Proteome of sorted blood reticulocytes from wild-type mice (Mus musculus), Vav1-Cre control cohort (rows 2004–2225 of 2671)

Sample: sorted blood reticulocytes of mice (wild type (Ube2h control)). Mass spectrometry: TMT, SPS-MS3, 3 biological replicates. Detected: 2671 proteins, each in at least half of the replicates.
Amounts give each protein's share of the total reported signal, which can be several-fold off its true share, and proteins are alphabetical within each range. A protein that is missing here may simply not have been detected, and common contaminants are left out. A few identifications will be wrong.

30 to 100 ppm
Palmitoyl-protein thioesterase ABHD10, mitochondrial (Abhd10); Apoptotic chromatin condensation inducer in the nucleus (Acin1); Acyl-coenzyme A thioesterase 2, mitochondrial (Acot2); Long-chain-fatty-acid--CoA ligase 4 (Acsl4); tRNA (carboxymethyluridine(34)-5-O)-methyltransferase ALKBH8 (Alkbh8); Anaphase-promoting complex subunit 2 (Anapc2); Ankyrin repeat and KH domain-containing 1 (Ankhd1); Acidic leucine-rich nuclear phosphoprotein 32 family member B (Anp32b); Annexin A5 (Anxa5); Apoptotic protease-activating factor 1 (Apaf1); Adipocyte plasma membrane-associated protein (Apmap); MICOS complex subunit Mic26 (Apoo); Serine/threonine-protein kinase A-Raf (Araf); Rho GTPase-activating protein 45 (Arhgap45); Rho guanine nucleotide exchange factor 40 (Arhgef40).
Armadillo repeat-containing protein 1 (Armc1); Atlastin-2 (Atl2); Sodium/potassium-transporting ATPase subunit beta-2 (Atp1b2); Vesicle transport protein SEC20 (Bnip1); C2 domain-containing protein 5 (C2cd5); Calumenin (Calu); E3 ubiquitin-protein ligase CBL (Cbl); Coiled-coil and C2 domain-containing protein 1B (Cc2d1b); PAT complex subunit CCDC47 (Ccdc47); Cell division cycle protein 27 homolog (Cdc27); Cyclin-dependent kinase 6 (Cdk6); CUGBP Elav-like family member 1 (Celf1); Centrosomal protein of 135 kDa (Cep135); Ceramide transfer protein (Cert1); Charged multivesicular body protein 7 (Chmp7).
Protein CLN8 (Cln8); ATP-dependent Clp protease proteolytic subunit, mitochondrial (Clpp); CCR4-NOT transcription complex subunit 2 (Cnot2); COP9 signalosome complex subunit 6 (Cops6); Carnitine O-palmitoyltransferase 1, liver isoform (Cpt1a); Carnitine O-palmitoyltransferase 2, mitochondrial (Cpt2); Protein cereblon (Crbn); Cytochrome b5 (Cyb5a); Disheveled-associated activator of morphogenesis 1 (Daam1); Diacylglycerol lipase-beta (Daglb); Aspartate--tRNA ligase, mitochondrial (Dars2); DDB1- and CUL4-associated factor 11 (Dcaf11); DDB1- and CUL4-associated factor 12 (Dcaf12); DCP1 decapping enzyme homolog b (S. cerevisiae) (Dcp1b); Dynactin subunit 1 (Dctn1).
Dynactin subunit 5 (Dctn5); Phospholipase DDHD1 (Ddhd1); Spliceosome RNA helicase Ddx39b (Ddx39b); DENN domain-containing protein 10 (Dennd10); Dihydroorotate dehydrogenase (quinone), mitochondrial (Dhodh); Diablo IAP-binding mitochondrial protein (Diablo); DIS3-like exonuclease 1 (Dis3l); H/ACA ribonucleoprotein complex subunit DKC1 (Dkc1); Cytoplasmic dynein 1 heavy chain 1 (Dync1h1); Dynein light chain 2, cytoplasmic (Dynll2); Delta(3,5)-Delta(2,4)-dienoyl-CoA isomerase, mitochondrial (Ech1); Eukaryotic translation initiation factor 1 (Eif1); EARP and GARP complex-interacting protein 1 (Eipr1); Cytosolic endo-beta-N-acetylglucosaminidase (Engase); Exosome complex component RRP46 (Exosc5).
FAS-associated factor 2 (Faf2); NADPH:adrenodoxin oxidoreductase, mitochondrial (Fdxr); Acidic fibroblast growth factor intracellular-binding protein (Fibp); Galactokinase (Galk1); Glutamine amidotransferase-like class 1 domain-containing protein 3, mitochondrial (Gatd3); Glycerophosphodiester phosphodiesterase 1 (Gde1); Flap endonuclease GEN homolog 1 (Gen1); GDP-L-fucose synthase (Gfus); Geranylgeranyl pyrophosphate synthase (Ggps1); Glycerol kinase (Gk); Alpha-galactosidase (Gla); Glomulin (Glmn); Glutaminase kidney isoform, mitochondrial (Gls); GMP reductase 1 (Gmpr); Guanine nucleotide-binding protein G(s) subunit alpha isoforms XLas (Gnas).
Guanine nucleotide-binding protein G(I)/G(S)/G(T) subunit beta-1 (Gnb1); Golgin subfamily A member 2 (Golga2); Beta-adrenergic receptor kinase 1 (Grk2); Gasdermin-D (Gsdmd); Glutathione S-transferase A4 (Gsta4); Histone H2AX (H2ax); Signal peptide peptidase (Hm13); Heat shock-related 70 kDa protein 2 (Hspa2); Integrin beta-1 (Itgb1); Isovaleryl-CoA dehydrogenase, mitochondrial (Ivd); Intermediate conductance calcium-activated potassium channel protein 4 (Kcnn4); Potassium channel tetramerisation domain-containing 14 (Kctd14); La ribonucleoprotein domain family, member 1B (Larp1b); La-related protein 4 (Larp4); Lethal(2) giant larvae protein homolog 1 (Llgl1).
Leucine-rich repeat-containing protein 59 (Lrrc59); Protein LZIC (Lzic); Alpha-mannosidase 2C1 (Man2c1); Mitogen-activated protein kinase kinase kinase 4 (Map3k4); DNA replication licensing factor MCM6 (Mcm6); Malignant T-cell-amplified sequence 1 (Mcts1); Magnesium-dependent phosphatase 1 (Mdp1); Glutathione S-transferase 3, mitochondrial (Mgst3); Ubiquitin carboxyl-terminal hydrolase MINDY-2 (Mindy2); MAP kinase-interacting serine/threonine-protein kinase 1 (Mknk1); MOB kinase activator 1B (Mob1b); Large ribosomal subunit protein uL11m (Mrpl11); Large ribosomal subunit protein mL37 (Mrpl37); Large ribosomal subunit protein mL45 (Mrpl45); Large ribosomal subunit protein mL46 (Mrpl46).
Small ribosomal subunit protein mS27 (Mrps27); Translation initiation factor IF-2, mitochondrial (Mtif2); Methionine synthase (Mtr); NEDD4-binding protein 2 (N4bp2); N-alpha-acetyltransferase 20 (Naa20); N-alpha-acetyltransferase 30 (Naa30); NAD kinase 2, mitochondrial (Nadk2); Protein NATD1 (Natd1); Neuroblastoma-amplified sequence (Nbas); SH2/SH3 adapter protein Nck1 (Nck1); NADH dehydrogenase [ubiquinone] 1 beta subcomplex subunit 11, mitochondrial (Ndufb11); NADH dehydrogenase [ubiquinone] 1 beta subcomplex subunit 7 (Ndufb7); Protein NEDD1 (Nedd1); Serine/threonine-protein kinase Nek9 (Nek9); Sialidase-3 (Neu3).
Nucleoside diphosphate kinase homolog 7 (Nme7); N-myc-interactor (Nmi); Glycylpeptide N-tetradecanoyltransferase 2 (Nmt2); NPC intracellular cholesterol transporter 2 (Npc2); RNA cytosine C(5)-methyltransferase NSUN2 (Nsun2); Cytosolic Fe-S cluster assembly factor NUBP2 (Nubp2); Nucleobindin-1 (Nucb1); FMR1-interacting protein NUFIP2 (Nufip2); Serine/threonine-protein kinase PAK 3 (Pak3); Pantothenate kinase 2, mitochondrial (Pank2); Programmed cell death protein 2 (Pdcd2); Retinal rod rhodopsin-sensitive cGMP 3',5'-cyclic phosphodiesterase subunit delta (Pde6d); Geranylgeranyl transferase type-1 subunit beta (Pggt1b); Membrane-associated progesterone receptor component 1 (Pgrmc1); Type 1 phosphatidylinositol 4,5-bisphosphate 4-phosphatase (Pip4p1).
Cytosolic phospholipase A2 (Pla2g4a); Pleckstrin-2 (Plek2); Pleckstrin homology domain-containing family O member 2 (Plekho2); Perilipin-3 (Plin3); Protein arginine N-methyltransferase 7 (Prmt7); Prolyl-tRNA synthetase associated domain-containing protein 1 (Prorsd1); Pre-mRNA-splicing factor 18 (Prpf18); Exopolyphosphatase PRUNE1 (Prune1); Prostaglandin E synthase 2 (Ptges2); Prostaglandin reductase-3 (Ptgr3); Receptor-type tyrosine-protein phosphatase alpha (Ptpra); Pregnancy zone protein (Pzp); Uncharacterized protein CXorf38 homolog (Q8C5K5); Ras-related protein Rab-4A (Rab4a); Ras-related protein Rab-9A (Rab9a).
Geranylgeranyl transferase type-2 subunit alpha (Rabggta); Geranylgeranyl transferase type-2 subunit beta (Rabggtb); RalBP1-associated Eps domain-containing protein 2 (Reps2); E3 ubiquitin-protein ligase RMND5A (Rmnd5a); RING finger protein 10 (Rnf10); RING finger protein 214 (Rnf214); Replication protein A 14 kDa subunit (Rpa3); RNA polymerase II-associated protein 3 (Rpap3); Ribulose-phosphate 3-epimerase (Rpe); Ribosomal protein eL22-like 1 (Rpl22l1); Small ribosomal subunit protein eS28 (Rps28); Ras-related GTP-binding protein A (Rraga); Ras-related GTP-binding protein C (Rragc); Ribosome-binding protein 1 (Rrbp1); Sacsin (Sacs).
Deoxynucleoside triphosphate triphosphohydrolase SAMHD1 (Samhd1); SAM domain-containing protein SAMSN-1 (Samsn1); Secretory carrier-associated membrane protein 1 (Scamp1); Protein SEC13 homolog (Sec13); Vesicle-trafficking protein SEC22b (Sec22b); SH2 domain-containing protein 4A (Sh2d4a); SH3 domain-binding glutamic acid-rich-like protein 3 (Sh3bgrl3); SH3 domain-binding protein 1 (Sh3bp1); SHC-transforming protein 1 (Shc1); Urea transporter 1 (Slc14a1); Mitochondrial glutathione transporter SLC25A39 (Slc25a39); Mitochondrial outer membrane protein SLC25A46 (Slc25a46); Large neutral amino acids transporter small subunit 1 (Slc7a5); Stromal membrane-associated protein 2 (Smap2); Survival motor neuron protein (Smn1).
Synaptosomal-associated protein 29 (Snap29); Spartin (Spart); Sulfide:quinone oxidoreductase, mitochondrial (Sqor); Signal recognition particle 9 kDa protein (Srp9); SRSF protein kinase 2 (Srpk2); Sulfiredoxin (Srxn1); Signal sequence receptor subunit alpha (Ssr1); Signal sequence receptor subunit delta (Ssr4); Signal transducer and activator of transcription 5B (Stat5b); Serine/threonine-protein kinase 26 (Stk26); Dolichyl-diphosphooligosaccharide--protein glycosyltransferase subunit STT3A (Stt3a); Dolichyl-diphosphooligosaccharide--protein glycosyltransferase subunit STT3B (Stt3b); Syntaxin-7 (Stx7); Transcription elongation factor SPT5 (Supt5h); ATP-dependent RNA helicase SUPV3L1, mitochondrial (Supv3l1).
TFG protein (Tfg); Transforming growth factor beta-1 proprotein (Tgfb1); TRAF-interacting protein with FHA domain-containing protein A (Tifa); Triokinase/FMN cyclase (Tkfc); Transmembrane emp24 domain-containing protein 5 (Tmed5); Tumor necrosis factor alpha-induced protein 2 (Tnfaip2); DNA topoisomerase 3-beta-1 (Top3b); TNF receptor-associated factor 6 (Traf6); E3 ubiquitin-protein ligase TRIM56 (Trim56); Cdc42-interacting protein 4 (Trip10); Tetraspanin-31 (Tspan31); Ubiquitin-associated protein 1 (Ubap1); Ubiquitin-conjugating enzyme E2 D3 (Ube2d3); E3 ubiquitin-protein ligase UBR3 (Ubr3); Putative E3 ubiquitin-protein ligase UBR7 (Ubr7).
UBX domain-containing protein 4 (Ubxn4); Ubiquitin-conjugating enzyme E2 variant 3 (Uevld); Serine/threonine-protein kinase (Ulk1); Cytochrome b-c1 complex subunit 8 (Uqcrq); Vesicle-associated membrane protein 8 (Vamp8); Vasodilator-stimulated phosphoprotein (Vasp); VPS35 endosomal protein-sorting factor-like (Vps35l); WASH complex subunit 2 (Washc2); WD repeat-containing protein 55 (Wdr55); Protein yippee-like 5 (Ypel5); Zinc finger SWIM domain-containing protein 8 (Zswim8); Protein zwilch homolog (Zwilch).